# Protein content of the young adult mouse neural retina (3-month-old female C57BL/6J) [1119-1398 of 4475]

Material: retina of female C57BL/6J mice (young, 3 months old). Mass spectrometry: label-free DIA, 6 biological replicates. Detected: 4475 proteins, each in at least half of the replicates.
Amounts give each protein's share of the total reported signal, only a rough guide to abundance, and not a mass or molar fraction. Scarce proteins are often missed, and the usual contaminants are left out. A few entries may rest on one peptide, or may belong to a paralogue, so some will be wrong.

Uchl3 (Ubiquitin carboxyl-terminal hydrolase isozyme L3): 0.012%; Cisd2 (CDGSH iron-sulfur domain-containing protein 2): 0.012%; Oxr1 (Oxidation resistance protein 1): 0.012%; Cyfip2 (Cytoplasmic FMR1-interacting protein 2): 0.012%; Cdkn1b (Cyclin-dependent kinase inhibitor 1B): 0.012%; Septin3 (Neuronal-specific septin-3): 0.012%; Acadsb (Short/branched chain specific acyl-CoA dehydrogenase, mitochondrial): 0.012%; Ybx1 (Y-box-binding protein 1): 0.012%; Ahsa1 (Activator of 90 kDa heat shock protein ATPase homolog 1): 0.012%; Nadk2 (NAD kinase 2, mitochondrial): 0.012%; Rpl29 (Large ribosomal subunit protein eL29): 0.012%; Dync1i2 (Cytoplasmic dynein 1 intermediate chain 2): 0.012%; Mgll (Monoglyceride lipase): 0.012%; Cfdp1 (Craniofacial development protein 1): 0.012%; Kif5c (Kinesin heavy chain isoform 5C): 0.012%; Mtfp1 (Mitochondrial fission process protein 1): 0.012%; Hadha (Trifunctional enzyme subunit alpha, mitochondrial): 0.012%; Rida (2-iminobutanoate/2-iminopropanoate deaminase): 0.012%; Copa (Coatomer subunit alpha): 0.012%; Top1 (DNA topoisomerase 1): 0.012%; Srsf11 (Serine and arginine-rich splicing factor 11): 0.011%; Ndufs4 (NADH dehydrogenase [ubiquinone] iron-sulfur protein 4, mitochondrial): 0.011%; Akr1e2 (1,5-anhydro-D-fructose reductase): 0.011%; Hcfc1 (Host cell factor 1): 0.011%; Myl9 (Myosin regulatory light polypeptide 9): 0.011%; Snx1 (Sorting nexin-1): 0.011%; Ipo7 (Importin-7): 0.011%; Eif1a (Eukaryotic translation initiation factor 1A): 0.011%; Cnn3 (Calponin-3): 0.011%.
Psmb7 (Proteasome subunit beta type-7): 0.011%; Acadl (Long-chain specific acyl-CoA dehydrogenase, mitochondrial): 0.011%; Stard10 (START domain-containing protein 10): 0.011%; Aipl1 (Aryl-hydrocarbon-interacting protein-like 1): 0.011%; Pabpn1 (Poly(A) binding protein, nuclear 1): 0.011%; Itpa (Inosine triphosphate pyrophosphatase): 0.011%; Cdc37 (Hsp90 co-chaperone Cdc37): 0.011%; Acaa1a (3-ketoacyl-CoA thiolase A, peroxisomal): 0.011%; Rhot2 (Mitochondrial Rho GTPase 2): 0.011%; Ubxn1 (UBX domain-containing protein 1): 0.011%; Uso1 (General vesicular transport factor p115): 0.011%; Eml5 (Echinoderm microtubule-associated protein-like 5): 0.011%; Srrt (Serrate RNA effector molecule homolog): 0.011%; Hsdl1 (Inactive hydroxysteroid dehydrogenase-like protein 1): 0.011%; Lsm4 (U6 snRNA-associated Sm-like protein LSm4): 0.011%; Cul5 (Cullin-5): 0.011%; Creg1 (Protein CREG1): 0.011%; Dad1 (Dolichyl-diphosphooligosaccharide--protein glycosyltransferase subunit DAD1): 0.011%; Adss1 (Adenylosuccinate synthetase isozyme 1): 0.011%; Znf207 (BUB3-interacting and GLEBS motif-containing protein ZNF207): 0.011%; Vma21 (Vacuolar ATPase assembly integral membrane protein Vma21): 0.011%; Ppp3r1 (Calcineurin subunit B type 1): 0.011%; Snx12 (Sorting nexin 12): 0.011%; Ppt1 (Palmitoyl-protein thioesterase 1): 0.011%; Sec23a (Protein transport protein Sec23A): 0.011%; Picalm (Phosphatidylinositol-binding clathrin assembly protein): 0.011%; Tsr2 (Pre-rRNA-processing protein TSR2 homolog): 0.011%; Rbm14 (RNA-binding protein 14): 0.011%; Copz1 (Coatomer subunit zeta-1): 0.011%.
Cab39 (Calcium-binding protein 39): 0.011%; Ina (Alpha-internexin): 0.011%; Mlec (Malectin): 0.011%; Ptges2 (Prostaglandin E synthase 2): 0.011%; Aco1 (Cytoplasmic aconitate hydratase): 0.011%; Eif2s2 (Eukaryotic translation initiation factor 2 subunit 2): 0.011%; Prom1 (Prom1 protein): 0.011%; Elob (Elongin-B): 0.011%; Anxa6 (Annexin A6): 0.011%; Ndufb4 (NADH dehydrogenase [ubiquinone] 1 beta subcomplex subunit 4): 0.011%; Isoc1 (Isochorismatase domain-containing protein 1): 0.011%; Rbmxl1 (RNA binding motif protein, X-linked-like-1): 0.011%; Trnt1 (CCA tRNA nucleotidyltransferase 1, mitochondrial): 0.011%; Mpp4 (MAGUK p55 subfamily member 4): 0.011%; Decr1 (2,4-dienoyl-CoA reductase [(3E)-enoyl-CoA-producing], mitochondrial): 0.011%; Rgs6 (Regulator of G-protein signaling 6): 0.011%; Vars1 (Valine--tRNA ligase): 0.011%; Eprs1 (Bifunctional glutamate/proline--tRNA ligase): 0.011%; Txnrd1 (Thioredoxin reductase 1, cytoplasmic): 0.011%; Stx12 (Syntaxin-12): 0.011%; Farsa (Phenylalanine--tRNA ligase alpha subunit): 0.011%; Tlcd3b (Ceramide synthase): 0.011%; Smarca5 (SWI/SNF-related matrix-associated actin-dependent regulator of chromatin subfamily A member 5): 0.011%; Arcn1 (Coatomer subunit delta): 0.011%; Atp2b4 (Calcium-transporting ATPase): 0.011%; Tra2a (Transformer-2 protein homolog alpha): 0.011%; Rcn1 (Reticulocalbin-1): 0.011%; Ctnna1 (Catenin alpha-1): 0.011%; Bbs2 (BBSome complex member BBS2): 0.011%.
Lars1 (Leucine--tRNA ligase, cytoplasmic): 0.011%; Cygb (Cytoglobin): 0.011%; Rps17 (Small ribosomal subunit protein eS17): 0.011%; Ptprz1 (Receptor-type tyrosine-protein phosphatase zeta): 0.011%; Sh3bgrl2 (SH3 domain-binding glutamic acid-rich-like protein 2): 0.011%; Calu (Calumenin): 0.011%; Psmc5 (26S proteasome regulatory subunit 8): 0.011%; Lsm6 (U6 snRNA-associated Sm-like protein LSm6): 0.011%; Acin1 (Apoptotic chromatin condensation inducer in the nucleus): 0.011%; Dbnl (Drebrin-like protein): 0.011%; Wbp2 (WW domain-binding protein 2): 0.011%; Alad (Delta-aminolevulinic acid dehydratase): 0.011%; Pip4k2b (Phosphatidylinositol 5-phosphate 4-kinase type-2 beta): 0.011%; Ddx46 (Probable ATP-dependent RNA helicase DDX46): 0.011%; Diras2 (GTP-binding protein Di-Ras2): 0.011%; Sae1 (SUMO-activating enzyme subunit 1): 0.011%; Bbs1 (BBSome complex member BBS1): 0.011%; Snrnp200 (U5 small nuclear ribonucleoprotein 200 kDa helicase): 0.011%; Thrap3 (Thyroid hormone receptor-associated protein 3): 0.011%; Ruvbl2 (RuvB-like 2): 0.01%; Timm44 (Mitochondrial import inner membrane translocase subunit TIM44): 0.01%; Nme1nme2 (Nucleoside diphosphate kinase): 0.01%; Gucy1b1 (Guanylate cyclase soluble subunit beta-1): 0.01%; Aarsd1 (Alanyl-tRNA editing protein Aarsd1): 0.01%; Elmod2 (ELMO domain-containing protein 2): 0.01%; Palm (Paralemmin-1): 0.01%; Slc24a1 (Sodium/potassium/calcium exchanger 1): 0.01%; Mat2a (S-adenosylmethionine synthase isoform type-2): 0.01%; Fabp5 (Fatty acid-binding protein 5): 0.01%.
Pitpnm1 (Membrane-associated phosphatidylinositol transfer protein 1): 0.01%; Thyn1 (Thymocyte nuclear protein 1): 0.01%; Uckl1 (Uridine-cytidine kinase-like 1): 0.01%; Lancl1 (Glutathione S-transferase LANCL1): 0.01%; Ttyh1 (Protein tweety homolog 1): 0.01%; Cend1 (Cell cycle exit and neuronal differentiation protein 1): 0.01%; Tomm22 (Mitochondrial import receptor subunit TOM22 homolog): 0.01%; Scp2 (Sterol carrier protein 2): 0.01%; Aifm1 (Apoptosis-inducing factor 1, mitochondrial): 0.01%; H2ac21 (Histone H2A type 2-B): 0.01%; Yes1 (Tyrosine-protein kinase Yes): 0.01%; Cpt2 (Carnitine O-palmitoyltransferase 2, mitochondrial): 0.01%; Rab5b (Ras-related protein Rab-5B): 0.01%; Ubqln1 (Ubiquilin-1): 0.01%; Psmc2 (26S proteasome regulatory subunit 7): 0.01%; Lman1 (Protein ERGIC-53): 0.01%; Tmem35a (Novel acetylcholine receptor chaperone): 0.01%; Psmd4 (26S proteasome non-ATPase regulatory subunit 4): 0.01%; Por (NADPH--cytochrome P450 reductase): 0.01%; Eftud2 (116 kDa U5 small nuclear ribonucleoprotein component): 0.01%; Usp7 (Ubiquitin carboxyl-terminal hydrolase 7): 0.01%; Prpf8 (Pre-mRNA-processing-splicing factor 8): 0.01%; Aldh9a1 (4-trimethylaminobutyraldehyde dehydrogenase): 0.01%; Rnmt (mRNA cap guanine-N(7) methyltransferase): 0.01%; Cttn (Src substrate cortactin): 0.01%; Pfdn2 (Prefoldin subunit 2): 0.01%; Sf3b1 (Splicing factor 3B subunit 1): 0.01%; Opn1mw (Medium-wave-sensitive opsin 1): 0.01%; Fen1 (Flap endonuclease 1): 0.01%.
Psmc1 (26S proteasome regulatory subunit 4): 0.01%; Mucl2 (Mucin-like protein 2): 0.01%; Eif4h (Eukaryotic translation initiation factor 4H): 0.0099%; Cops5 (COP9 signalosome complex subunit 5): 0.0099%; Ago2 (Protein argonaute-2): 0.0099%; Tom1l2 (TOM1-like protein 2): 0.0099%; Grpel1 (GrpE protein homolog 1, mitochondrial): 0.0099%; Uqcr11 (Cytochrome b-c1 complex subunit 10): 0.0099%; Chmp5 (Charged multivesicular body protein 5): 0.0099%; Fbxo2 (F-box only protein 2): 0.0099%; Chd4 (Chromodomain-helicase-DNA-binding protein 4): 0.0098%; Ndufa11 (NADH dehydrogenase [ubiquinone] 1 alpha subcomplex subunit 11): 0.0098%; Gsn (Gelsolin): 0.0098%; Eps15l1 (Epidermal growth factor receptor substrate 15-like 1): 0.0098%; Scrn2 (Secernin-2): 0.0098%; Ap3d1 (AP-3 complex subunit delta-1): 0.0098%; Fabp3 (Fatty acid-binding protein, heart): 0.0097%; Kars1 (Lysine--tRNA ligase): 0.0097%; Stam (Signal transducing adapter molecule 1): 0.0097%; Sf3a3 (Splicing factor 3A subunit 3): 0.0097%; Eloc (Elongin-C): 0.0097%; Ddx21 (Nucleolar RNA helicase 2): 0.0096%; Rpl10 (Large ribosomal subunit protein uL16): 0.0096%; Dnaja2 (DnaJ homolog subfamily A member 2): 0.0096%; Supt6h (Transcription elongation factor SPT6): 0.0096%; Epm2aip1 (EPM2A-interacting protein 1): 0.0096%; Icmt (Protein-S-isoprenylcysteine O-methyltransferase): 0.0096%; Eif4b (Eukaryotic translation initiation factor 4B): 0.0096%; Clu (Clusterin): 0.0096%.
Pc (Pyruvate carboxylase, mitochondrial): 0.0096%; Hpcal4 (Hippocalcin-like protein 4): 0.0095%; Bclaf1 (Bcl-2-associated transcription factor 1): 0.0095%; Sec61b (Protein transport protein Sec61 subunit beta): 0.0095%; Epn1 (Epsin-1): 0.0095%; Ap3m2 (AP-3 complex subunit mu-2): 0.0095%; Eif3f (Eukaryotic translation initiation factor 3 subunit F): 0.0095%; Rps15 (Small ribosomal subunit protein uS19): 0.0094%; Tsg101 (Tumor susceptibility gene 101 protein): 0.0094%; Eif3c (Eukaryotic translation initiation factor 3 subunit C): 0.0094%; Pdia4 (Protein disulfide-isomerase A4): 0.0094%; Smap1 (Stromal membrane-associated protein 1): 0.0094%; Kgd4 (Alpha-ketoglutarate dehydrogenase component 4): 0.0094%; Srprb (Signal recognition particle receptor subunit beta): 0.0094%; Cacybp (Calcyclin-binding protein): 0.0094%; Sccpdh (Saccharopine dehydrogenase-like oxidoreductase): 0.0094%; Acsl1 (Long-chain-fatty-acid--CoA ligase 1): 0.0094%; Cds1 (Phosphatidate cytidylyltransferase 1): 0.0094%; Syn2 (Synapsin-2): 0.0093%; Cryga (Gamma-crystallin A): 0.0093%; Gmps (GMP synthase [glutamine-hydrolyzing]): 0.0093%; Nlgn3 (Neuroligin-3): 0.0093%; Apool (MICOS complex subunit Mic27): 0.0093%; Adk (Adenosine kinase): 0.0093%; Stt3b (Dolichyl-diphosphooligosaccharide--protein glycosyltransferase subunit STT3B): 0.0093%; Ranbp3 (Ran-binding protein 3): 0.0092%; Eif3d (Eukaryotic translation initiation factor 3 subunit D): 0.0092%; Ndufb9 (NADH dehydrogenase [ubiquinone] 1 beta subcomplex subunit 9): 0.0092%; Rdh8 (Retinol dehydrogenase): 0.0092%.
Rpl32 (Large ribosomal subunit protein eL32): 0.0092%; Mars1 (Methionine--tRNA ligase, cytoplasmic): 0.0092%; Kpna2 (Importin subunit alpha-1): 0.0092%; Slc4a10 (Sodium-driven chloride bicarbonate exchanger): 0.0092%; Smarcb1 (SWI/SNF-related matrix-associated actin-dependent regulator of chromatin subfamily B member 1): 0.0092%; Psmd14 (26S proteasome non-ATPase regulatory subunit 14): 0.0091%; Tomm40 (Mitochondrial import receptor subunit TOM40 homolog): 0.0091%; Lrpprc (Leucine-rich PPR motif-containing protein, mitochondrial): 0.0091%; Strap (Serine-threonine kinase receptor-associated protein): 0.009%; Tmod2 (Tropomodulin-2): 0.009%; Mta2 (Metastasis-associated protein MTA2): 0.009%; Ctnna2 (Catenin alpha-2): 0.009%; Slc7a5 (Large neutral amino acids transporter small subunit 1): 0.009%; Cops3 (COP9 signalosome complex subunit 3): 0.009%; Bcl2l13 (Bcl-2-like protein 13): 0.009%; Pcp4l1 (Purkinje cell protein 4-like protein 1): 0.009%; Sarm1 (NAD(+) hydrolase SARM1): 0.0089%; Psmd6 (26S proteasome non-ATPase regulatory subunit 6): 0.0089%; Hsd17b10 (17beta-hydroxysteroid dehydrogenase type 10/short chain L-3-hydroxyacyl-CoA dehydrogenase): 0.0089%; Ppm1a (Protein phosphatase 1A): 0.0089%; Dnm1l (Dynamin-1-like protein): 0.0089%; Aldh3a1 (Aldehyde dehydrogenase, dimeric NADP-preferring): 0.0089%; Uggt1 (UDP-glucose:glycoprotein glucosyltransferase 1): 0.0089%; Fahd2a (Oxaloacetate tautomerase Fahd2a, mitochondrial): 0.0089%; Plrg1 (Pleiotropic regulator 1): 0.0089%; Sf3b2 (Splicing factor 3B subunit 2): 0.0088%; Ak3 (GTP:AMP phosphotransferase AK3, mitochondrial): 0.0088%; Eif3b (Eukaryotic translation initiation factor 3 subunit B): 0.0088%; Ptges3 (Prostaglandin E synthase 3): 0.0088%.
Snrpf (Small nuclear ribonucleoprotein F): 0.0088%; Rars1 (Arginine--tRNA ligase, cytoplasmic): 0.0088%; Ufm1 (Ubiquitin-fold modifier 1): 0.0088%; Gna13 (Guanine nucleotide-binding protein subunit alpha-13): 0.0088%; RtcA (RNA 3'-terminal phosphate cyclase): 0.0087%; Tfam (Transcription factor A, mitochondrial): 0.0087%; Rmdn3 (Regulator of microtubule dynamics protein 3): 0.0087%; Ggps1 (Geranylgeranyl pyrophosphate synthase): 0.0087%; Abhd10 (Palmitoyl-protein thioesterase ABHD10, mitochondrial): 0.0087%; Psmd8 (26S proteasome non-ATPase regulatory subunit 8): 0.0087%; Hsbp1 (Heat shock factor-binding protein 1): 0.0087%; Npl (N-acetylneuraminate lyase): 0.0087%; Madd (MAP kinase-activating death domain protein): 0.0087%; Arl1 (ADP-ribosylation factor-like protein 1): 0.0087%; Pcnp (PEST proteolytic signal-containing nuclear protein): 0.0087%; Nans (N-acetylneuraminate-9-phosphate synthase): 0.0086%; Cpsf7 (Cleavage and polyadenylation specificity factor subunit 7): 0.0086%; Srp9 (Signal recognition particle 9 kDa protein): 0.0086%; Gstt1 (Glutathione S-transferase theta-1): 0.0086%; Psmd12 (26S proteasome non-ATPase regulatory subunit 12): 0.0086%; Edf1 (Endothelial differentiation-related factor 1): 0.0086%; Mtx2 (Metaxin-2): 0.0086%; Usp14 (Ubiquitin carboxyl-terminal hydrolase 14): 0.0086%; Memo1 (Protein MEMO1): 0.0085%; Nmt1 (Glycylpeptide N-tetradecanoyltransferase 1): 0.0085%; Uba3 (NEDD8-activating enzyme E1 catalytic subunit): 0.0085%; Afdn (Afadin): 0.0085%; Pin1 (Peptidyl-prolyl cis-trans isomerase NIMA-interacting 1): 0.0085%; Rps5 (Small ribosomal subunit protein uS7): 0.0085%.
Gspt1 (Eukaryotic peptide chain release factor GTP-binding subunit ERF3A): 0.0085%; Csnk2b (Casein kinase II subunit beta): 0.0085%; Cd9 (CD9 antigen): 0.0084%; Pon1 (Serum paraoxonase/arylesterase 1): 0.0084%; Gpd1l (Glycerol-3-phosphate dehydrogenase 1-like protein): 0.0084%; Eif4e (Eukaryotic translation initiation factor 4E): 0.0084%; Ensa (Alpha-endosulfine): 0.0084%; Slc8a1 (Sodium/calcium exchanger 1): 0.0084%; Nherf1 (Na(+)/H(+) exchange regulatory cofactor NHE-RF1): 0.0084%; Pfdn1 (Prefoldin subunit 1): 0.0084%; Rcc1 (Regulator of chromosome condensation): 0.0084%; Lgals1 (Galectin-1): 0.0084%; Spag7 (Sperm-associated antigen 7): 0.0084%; Rab8a (Ras-related protein Rab-8A): 0.0083%; Snx3 (Sorting nexin-3): 0.0083%; Rad23b (UV excision repair protein RAD23 homolog B): 0.0083%; Padi2 (Protein-arginine deiminase type-2): 0.0083%; Stx7 (Syntaxin-7): 0.0083%; Dbn1 (Drebrin): 0.0083%.